Fumarate reductase flavoprotein subunit (frdA), Klebsiella pneumoniae

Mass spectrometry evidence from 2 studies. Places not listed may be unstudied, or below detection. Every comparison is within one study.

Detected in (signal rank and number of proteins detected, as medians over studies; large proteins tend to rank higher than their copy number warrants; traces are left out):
- cultured cells	rank 430 of 1900 (2 studies, 280 to 580)

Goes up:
- PaDBS1R1-sensitive Klebsiella pneumoniae grown in LB medium | PaDBS1R1 (5.8 µmol/L) vs untreated, in sensitive strain | 1.9-fold (n=3)

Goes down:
- PaDBS1R1-resistant Klebsiella pneumoniae grown in LB medium vs PaDBS1R1-sensitive Klebsiella pneumoniae grown in LB medium | resistant vs sensitive strain, both grown with 5.8 µmol/L PaDBS1R1 | 1.7-fold (n=3)